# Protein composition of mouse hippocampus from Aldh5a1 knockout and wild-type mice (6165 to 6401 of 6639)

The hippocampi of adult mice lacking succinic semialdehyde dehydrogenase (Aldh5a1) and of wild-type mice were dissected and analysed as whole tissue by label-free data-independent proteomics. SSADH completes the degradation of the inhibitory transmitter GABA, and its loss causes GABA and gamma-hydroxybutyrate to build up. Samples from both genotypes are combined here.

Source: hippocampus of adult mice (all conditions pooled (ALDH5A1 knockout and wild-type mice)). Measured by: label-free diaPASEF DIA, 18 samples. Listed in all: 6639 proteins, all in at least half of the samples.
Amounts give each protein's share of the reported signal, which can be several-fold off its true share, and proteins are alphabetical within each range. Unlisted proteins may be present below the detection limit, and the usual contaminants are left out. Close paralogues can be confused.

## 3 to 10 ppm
Aasdhppt (L-aminoadipate-semialdehyde dehydrogenase-phosphopantetheinyl transferase) [Q9CQF6]; Afg2a (ATPase family gene 2 protein homolog A) [Q3UMC0]; Aifm3 (Apoptosis-inducing factor 3) [Q3TY86]; Akap9 (A-kinase anchor protein 9) [Q70FJ1]; Amot (Angiomotin) [Q8VHG2]; Anapc13 (Anaphase-promoting complex subunit 13) [Q8R034]; Ankrd13a (Ankyrin repeat domain-containing protein 13A) [Q80UP5]; Ankrd29 (Ankyrin repeat domain 29) [D3YVV3]; Ankrd49 (Ankyrin repeat domain-containing protein 49) [Q8VE42]; Ankrd52 (Serine/threonine-protein phosphatase 6 regulatory ankyrin repeat subunit C) [Q8BTI7]; Appbp2 (Amyloid protein-binding protein 2) [Q9DAX9]; Arhgap25 (Rho GTPase-activating protein 25) [Q8BYW1]; Armcx4 (Armadillo repeat containing, X-linked 4) [E9PWM3]; Asb13 (Ankyrin repeat and SOCS box protein 13) [Q8VBX0]; Atf2 (Cyclic AMP-dependent transcription factor ATF-2) [P16951]; Atg4c (Cysteine protease ATG4C) [Q811C2]; Atp6v0a2 (V-type proton ATPase 116 kDa subunit a 2) [P15920]; Atp7a (Copper-transporting ATPase 1) [Q64430]; Atxn3 (Ataxin-3) [Q9CVD2]; Bltp2 (Bridge-like lipid transfer protein family member 2) [Q5SYL3].
Brap (BRCA1-associated protein) [Q99MP8]; Brd2 (Bromodomain-containing protein 2) [Q7JJ13]; Brd7 (Bromodomain-containing protein 7) [O88665]; Btbd9 (BTB/POZ domain-containing protein 9) [Q8C726]; Cactin (Splicing factor Cactin) [Q9CS00]; Cbln4 (Cerebellin-4) [Q8BME9]; Ccdc134 (Coiled-coil domain-containing protein 134) [Q8C7V8]; Cd180 (CD180 antigen) [Q62192]; Cdc73 (Parafibromin) [Q8JZM7]; Cdk4 (Cyclin-dependent kinase 4) [P30285]; Chd8 (Chromodomain-helicase-DNA-binding protein 8) [Q09XV5]; Chn2 (Chimaerin) [Q3V2R3]; Clmp (CXADR-like membrane protein) [Q8R373]; Clptm1l (Lipid scramblase CLPTM1L) [Q8BXA5]; Cntn5 (Contactin-5) [P68500]; Coa6 (Cytochrome c oxidase assembly factor 6 homolog) [Q8BGD8]; Col18a1 (Collagen alpha-1(XVIII) chain) [P39061]; Cpne9 (Copine-9) [A0A0R4J0J1]; Creg2 (Protein CREG2) [Q8BGC9]; Crip1 (Cysteine-rich protein 1) [P63254].
Csf1r (Macrophage colony-stimulating factor 1 receptor) [P09581]; Ctsc (Dipeptidyl peptidase 1) [P97821]; Cux1 (Homeobox protein cut-like 1) [P53564]; Dbh (Dopamine beta-hydroxylase) [Q64237]; Dcxr (L-xylulose reductase) [Q91X52]; Ddx18 (ATP-dependent RNA helicase DDX18) [Q8K363]; Ddx19b (RNA helicase) [Q8BZY3]; Ddx50 (ATP-dependent RNA helicase DDX50) [Q99MJ9]; Dennd6a (Protein DENND6A) [Q8BH65]; Dhrs11 (Dehydrogenase/reductase SDR family member 11) [Q3U0B3]; Dhx16 (Pre-mRNA-splicing factor ATP-dependent RNA helicase DHX16) [G3X8X0]; Dhx38 (Pre-mRNA-splicing factor ATP-dependent RNA helicase PRP16) [Q80X98]; Dido1 (Death-inducer obliterator 1) [Q8C9B9]; Dixdc1 (Dixin) [Q80Y83]; Dlg5 (Disks large homolog 5) [E9Q9R9]; Dnal4 (Dynein axonemal light chain 4) [Q9DCM4]; Dpf3 (Zinc finger protein DPF3) [P58269]; Drp2 (Dystrophin-related protein 2) [Q05AA6]; Dsp (Desmoplakin) [E9Q557]; Dusp7 (Dual specificity protein phosphatase 7) [Q91Z46].
Dvl3 (Segment polarity protein dishevelled homolog DVL-3) [Q61062]; E9Q3T0; Ecd (Protein ecdysoneless homolog) [Q9CS74]; Ece1 (Endothelin-converting enzyme 1) [Q4PZA2]; Echdc2 (Enoyl-CoA hydratase domain-containing protein 2, mitochondrial) [Q3TLP5]; Eif2ak2 (Interferon-induced, double-stranded RNA-activated protein kinase) [Q03963]; Enc1 (Ectoderm-neural cortex protein 1) [O35709]; Enpp1 (Ectonucleotide pyrophosphatase/phosphodiesterase family member 1) [P06802]; Entpd5 (Ectonucleoside triphosphate diphosphohydrolase 5) [Q9WUZ9]; Entpd6 (Ectonucleoside triphosphate diphosphohydrolase 6) [Q3U0P5]; Ephb6 (Ephrin type-B receptor 6) [O08644]; Exosc3 (Exosome complex component RRP40) [Q7TQK4]; Fam110b (Protein FAM110B) [Q8C739]; Fam185a (Protein FAM185A) [Q7TPD2]; Fbxo10 (F-box only protein 10) [Q7TQF2]; Fn3k (Fructosamine-3-kinase) [Q9ER35]; Frmd5 (FERM domain-containing protein 5) [Q6P5H6]; Galnt1 (Polypeptide N-acetylgalactosaminyltransferase 1) [O08912]; Gbp7 (Guanylate-binding protein 7) [Q91Z40]; Gdap2 (Ganglioside-induced differentiation-associated protein 2) [Q9DBL2].
Gla (Alpha-galactosidase A) [P51569]; Glipr2 (Golgi-associated plant pathogenesis-related protein 1) [Q9CYL5]; Gm21985 (Predicted gene 21985) [Q6P6P5]; Gne (Bifunctional UDP-N-acetylglucosamine 2-epimerase/N-acetylmannosamine kinase) [Q91WG8]; Golga4 (Golgin subfamily A member 4) [Q91VW5]; Golph3l (Golgi phosphoprotein 3-like) [Q8R088]; Golt1b (Vesicle transport protein GOT1B) [Q9CR60]; Gpkow (G-patch domain and KOW motifs-containing protein) [Q56A08]; Grm8 (Metabotropic glutamate receptor 8) [P47743]; Gstm2 (Glutathione S-transferase Mu 2) [P15626]; Gtf3c3 (General transcription factor IIIC, polypeptide 3) [Q3TMP1]; Gtpbp10 (GTP-binding protein 10) [Q8K013]; Hectd2 (Probable E3 ubiquitin-protein ligase HECTD2) [Q8CDU6]; Ift81 (Intraflagellar transport protein 81 homolog) [O35594]; Ikbkb (Inhibitor of nuclear factor kappa-B kinase subunit beta) [O88351]; Il6st (Interleukin-6 receptor subunit beta) [Q00560]; Ints4 (Integrator complex subunit 4) [Q8CIM8]; Ints6 (Integrator complex subunit 6) [Q6PCM2]; Itfg2 (KICSTOR complex protein ITFG2) [Q91WI7]; Itgam (Integrin alpha M) [E9Q5K8].
Itgb2 (Integrin beta-2) [P11835]; Kbtbd3 (Kelch repeat and BTB domain-containing protein 3) [Q8BHI4]; Kcnj13 (Inward rectifier potassium channel 13) [P86046]; Kcnt1 (Potassium channel subfamily T member 1) [Q6ZPR4]; Kctd10 (BTB/POZ domain-containing adapter for CUL3-mediated RhoA degradation protein 3) [Q922M3]; Khdc4 (KH homology domain-containing protein 4) [Q3TCX3]; Kirrel3 (Kin of IRRE-like protein 3) [Q8BR86]; Klhdc3 (Kelch domain-containing protein 3) [Q8VEM9]; Klhdc4 (Kelch domain-containing protein 4) [Q921I2]; L3hypdh (Trans-L-3-hydroxyproline dehydratase) [Q9CXA2]; Lbr (Delta(14)-sterol reductase LBR) [Q3U9G9]; Lig3 (DNA ligase 3) [P97386]; Limk1 (LIM domain kinase 1) [P53668]; Lpcat2 (Lysophosphatidylcholine acyltransferase 2) [Q8BYI6]; Lrrc10b (Leucine rich repeat containing 10B) [G3XA50]; Lurap1 (Leucine rich adaptor protein 1) [Q9D6I9]; Lyar (Cell growth-regulating nucleolar protein) [Q08288]; Lyn (Tyrosine-protein kinase Lyn) [P25911]; Lyrm9 (LYR motif-containing protein 9) [Q3UN90]; Maged2 (Melanoma-associated antigen D1) [Q9ER67].
Man1b1 (Endoplasmic reticulum mannosyl-oligosaccharide 1,2-alpha-mannosidase) [A2AJ15]; Manea (Glycoprotein endo-alpha-1,2-mannosidase) [Q6NXH2]; Mapk14 (Mitogen-activated protein kinase 14) [P47811]; Mapk8ip2 (C-Jun-amino-terminal kinase-interacting protein 2) [Q9ERE9]; Mapkap1 (Target of rapamycin complex 2 subunit MAPKAP1) [Q8BKH7]; Med14 (Mediator of RNA polymerase II transcription subunit 14) [A2ABV5]; Med15 (Mediator of RNA polymerase II transcription subunit 15) [Q924H2]; Mepce (7SK snRNA methylphosphate capping enzyme) [Q8K3A9]; Mrm3 (rRNA methyltransferase 3, mitochondrial) [Q5ND52]; Mroh1 (Maestro heat-like repeat-containing protein family member 1) [E0CZ22]; Mrs2 (Magnesium transporter MRS2 homolog, mitochondrial) [Q5NCE8]; Mrtfa (Myocardin-related transcription factor A) [Q8K4J6]; Msl1 (Male-specific lethal 1 homolog) [Q6PDM1]; Mthfd2l (Bifunctional methylenetetrahydrofolate dehydrogenase/cyclohydrolase 2, mitochondrial) [D3YZG8]; Mtm1 (Myotubularin) [Q9Z2C5]; Myt1l (Myelin transcription factor 1-like protein) [P97500]; Ndc1 (Nucleoporin NDC1) [Q8VCB1]; Ndst1 (Bifunctional heparan sulfate N-deacetylase/N-sulfotransferase 1) [Q3UHN9]; Nek4 (Serine/threonine-protein kinase Nek4) [Q9Z1J2]; Neurl4 (Neuralized-like protein 4) [Q5NCX5].
Nifk (MKI67 FHA domain-interacting nucleolar phosphoprotein) [Q91VE6]; Nosip (Nitric oxide synthase-interacting protein) [Q9D6T0]; Nr3c1 (Glucocorticoid receptor) [P06537]; Nup153 (Nuclear pore complex protein Nup153) [E9Q3G8]; Nup188 (Nucleoporin NUP188) [Q6ZQH8]; Nxn (Nucleoredoxin) [P97346]; Orai1 (Calcium release-activated calcium channel protein 1) [Q8BWG9]; Osbpl10 (Oxysterol-binding protein-related protein 10) [S4R1M9]; Pagr1a (PAXIP1-associated glutamate-rich protein 1A) [Q99L02]; Pak6 (Serine/threonine-protein kinase PAK 6) [Q3ULB5]; Pan2 (PAN2-PAN3 deadenylation complex catalytic subunit Pan2) [Q8BGF7]; Pank1 (Pantothenate kinase 1) [Q8K4K6]; Pbx2 (Pre-B-cell leukemia transcription factor 2) [O35984]; Pcid2 (PCI domain-containing protein 2) [Q8BFV2]; Pdcl (Phosducin-like protein) [Q9DBX2]; Pde5a (cGMP-specific 3',5'-cyclic phosphodiesterase) [Q8CG03]; Pdlim3 (PDZ and LIM domain protein 3) [O70209]; Pds5a (Sister chromatid cohesion protein PDS5 homolog A) [Q6A026]; Pex16 (Peroxisomal membrane protein PEX16) [Q91XC9]; Pf4 (Platelet factor 4) [Q9Z126].
Phf3 (PHD finger protein 3) [B2RQG2]; Plek (Pleckstrin) [Q9JHK5]; Plekha7 (Pleckstrin homology domain-containing family A member 7) [Q3UIL6]; Plekhm2 (Pleckstrin homology domain-containing family M member 2) [Q80TQ5]; Plg (Plasminogen) [P20918]; Ppp1r3g (Protein phosphatase 1 regulatory subunit 3G) [Q9CW07]; Ppp4r1 (Serine/threonine-protein phosphatase 4 regulatory subunit 1) [Q8K2V1]; Prmt9 (Protein arginine N-methyltransferase 9) [Q3U3W5]; Ptpn4 (Tyrosine-protein phosphatase non-receptor type 4) [Q9WU22]; Pus7 (Pseudouridylate synthase 7 homolog) [Q91VU7]; Q0VG49 (Uncharacterized protein C15orf61 homolog); Rc3h1 (Roquin-1) [Q4VGL6]; Rc3h2 (Roquin-2) [P0C090]; Rcan2 (Calcipressin-2) [Q9JHG2]; Rmdn2 (Regulator of microtubule dynamics protein 2) [Q8BSE0]; Rnaseh2a (Ribonuclease H2 subunit A) [Q9CWY8]; Rnf157 (E3 ubiquitin ligase Rnf157) [Q3TEL6]; Rpf2 (Ribosome production factor 2 homolog) [Q9JJ80]; Rrp12 (RRP12-like protein) [Q6P5B0]; Scap (Sterol regulatory element-binding protein cleavage-activating protein) [Q6GQT6].
Selenoh (Selenoprotein H) [Q3UQA7]; Serhl (Serine hydrolase-like protein) [Q9EPB5]; Serpinf1 (Pigment epithelium-derived factor) [P97298]; Setd1a (Histone-lysine N-methyltransferase SETD1A) [E9PYH6]; Setdb1 (Histone-lysine N-methyltransferase SETDB1) [O88974]; Sfxn4 (Sideroflexin-4) [Q925N1]; Shb (SH2 domain-containing adapter protein B) [Q6PD21]; Sipa1l2 (Signal-induced proliferation-associated 1-like protein 2) [Q80TE4]; Slc25a40 (Mitochondrial glutathione transporter SLC25A40) [Q8BGP6]; Slc35g2 (Solute carrier family 35 member G2) [D3YVE8]; Slc43a2 (Large neutral amino acids transporter small subunit 4) [Q8CGA3]; Smg9 (Nonsense-mediated mRNA decay factor SMG9) [Q9DB90]; Snx14 (Sorting nexin-14) [Q8BHY8]; Snx25 (Sorting nexin 25) [E9Q1K0]; Sobp (Sine oculis-binding protein homolog) [Q0P5V2]; Sorcs1 (VPS10 domain-containing receptor SorCS1) [A0A1B0GRB7]; Sos2 (Son of sevenless homolog 2) [Q02384]; Spata2 (Spermatogenesis-associated protein 2) [Q8K004]; Srebf2 (Sterol regulatory element-binding protein 2) [Q3U1N2]; Stat3 (Signal transducer and activator of transcription 3) [P42227].
Stx18 (Syntaxin-18) [Q8VDS8]; Susd2 (Sushi domain-containing protein 2) [Q9DBX3]; Syt6 (Synaptotagmin-6) [Q9R0N8]; Taf10 (Transcription initiation factor TFIID subunit 10) [Q8K0H5]; Tarbp2 (RISC-loading complex subunit TARBP2) [P97473]; Tasor (Protein TASOR) [Q69ZR9]; Tcf20 (Transcription factor 20) [Q9EPQ8]; Tcp11l2 (T-complex protein 11-like protein 2) [Q8K1H7]; Tex2 (Testis-expressed protein 2) [Q6ZPJ0]; Tfb1m (Dimethyladenosine transferase 1, mitochondrial) [Q8JZM0]; Tmem100 (Transmembrane protein 100) [Q9CQG9]; Tmem161b (Transmembrane protein 161B) [Q8C2L6]; Tmem169 (Transmembrane protein 169) [Q8BG50]; Tmf1 (TATA element modulatory factor) [B9EKI3]; Tomm5 (Mitochondrial import receptor subunit TOM5 homolog) [B1AXP6]; Tor1b (Torsin-1B) [Q9ER41]; Trmt1l (tRNA (guanine(27)-N(2))-dimethyltransferase) [A2RSY6]; Ttc33 (Tetratricopeptide repeat protein 33) [Q9D6K7]; Ttc4 (Tetratricopeptide repeat protein 4) [Q8R3H9]; Txnl4b (Thioredoxin-like protein 4B) [Q8BUH1].
Ubr5 (E3 ubiquitin-protein ligase UBR5) [Q80TP3]; Uevld (Ubiquitin-conjugating enzyme E2 variant 3) [Q3U1V6]; Ulk2 (Serine/threonine-protein kinase ULK2) [Q9QY01]; Upf3b (UPF3 regulator of nonsense transcripts homolog B (yeast)) [Q3ULL6]; Usp34 (Ubiquitin carboxyl-terminal hydrolase 34) [Q6ZQ93]; Vangl2 (Vang-like protein 2) [Q91ZD4]; Wdr19 (WD repeat-containing protein 19) [Q3UGF1]; Yrdc (Threonylcarbamoyl-AMP synthase) [Q3U5F4]; Zfp512b (Zinc finger protein 512B) [B7ZCR6]; Zfyve27 (Protrudin) [Q3TXX3]; Zfyve9 (Zinc finger FYVE domain-containing protein) [A2A8R0]; Zkscan16 (Zinc finger with KRAB and SCAN domains 16) [A2ALW2]; Zmiz1 (Zinc finger MIZ domain-containing protein 1) [Q6P1E1]; Znf330 (Zinc finger protein 330) [Q922H9]; Znf346 (Zinc finger protein 346) [Q9R0B7]; Znf598 (E3 ubiquitin-protein ligase ZNF598) [Q80YR4]; Znrf2 (E3 ubiquitin-protein ligase ZNRF2) [Q71FD5].